endosomal trafficking protein RME-8, putative (Tb927.6.3500), Trypanosoma brucei

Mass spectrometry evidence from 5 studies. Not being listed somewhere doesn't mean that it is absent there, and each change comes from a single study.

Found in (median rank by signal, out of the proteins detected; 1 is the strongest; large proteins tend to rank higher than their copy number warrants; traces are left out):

* bloodstream form: no. 300 of 3900 (1 study)
* cultured cells: no. 870 of 3700 (4 studies, 360 to 2300)

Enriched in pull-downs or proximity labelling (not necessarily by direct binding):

* CARP3-BirA* proximity labelling vs control, in streptavidin pull-downs from Trypanosoma brucei bloodstream forms: 2.3x (n=3)